tescalcin (TESC), Equus caballus [ENSECAP00000009132]

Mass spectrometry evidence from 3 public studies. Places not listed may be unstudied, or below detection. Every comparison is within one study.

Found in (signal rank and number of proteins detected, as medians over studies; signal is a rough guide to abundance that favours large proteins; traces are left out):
right ventricle; no. 1500 of 4600 (1 study)
left ventricle; no. 1500 of 3600 (2 studies, 1300 to 1700)
left atrium; no. 1700 of 3100 (3 studies, 1300 to 2000)
right atrium; no. 2000 of 3900 (2 studies, 2000 to 2100)